== Homo sapiens DSCAM Cell adhesion molecule DSCAM ==

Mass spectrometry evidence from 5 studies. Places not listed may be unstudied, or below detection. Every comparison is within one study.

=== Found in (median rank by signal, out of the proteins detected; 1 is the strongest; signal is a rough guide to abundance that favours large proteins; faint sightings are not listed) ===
• hTERT RPE-1 cells; #550 of 3800 (1 study)
• hCMEC/D3 cells; #720 of 3200 (1 study)
• BeWo b30 cells; #2200 of 4000 (1 study)

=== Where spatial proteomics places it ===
• nucleus (UniProt gives secreted and cell membrane); NCI-H2009 cells

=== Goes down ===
• iPSC 201B7 vs parental dermal fibroblasts [human induced pluripotent stem cells 201B7 vs human dermal fibroblasts HDF1388 in culture]: quantified only in Fibroblasts (n=3)